Title: Caenorhabditis elegans CELE_M153.1 – Pyrroline-5-carboxylate reductase [Q21544]

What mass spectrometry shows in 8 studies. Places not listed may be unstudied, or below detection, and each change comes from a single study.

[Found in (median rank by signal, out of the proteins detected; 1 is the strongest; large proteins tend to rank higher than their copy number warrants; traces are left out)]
* young adult  #710 of 5200 (2 studies, 470 to 950)
* dauer larva  #570 of 3100 (1 study)
* larva  #630 of 3300 (1 study)
* whole body  #1100 of 5100 (3 studies, 1000 to 1300)
* whole organism  #1100 of 4100 (2 studies, 920 to 1200)

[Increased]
* whole adult C. elegans worms | day 5 vs day 1 of adulthood, wild type | 1.7-fold (n=4)

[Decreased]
* whole adult Caenorhabditis elegans worms fed E. coli HT115 | adult day 12 vs adult day 2, both control RNAi | 2.3-fold (n=5)
* 1-day-old adult Caenorhabditis elegans wild-type worms | cisplatin (300 ug/ml, 6 h) vs untreated | 1.4-fold (n=4)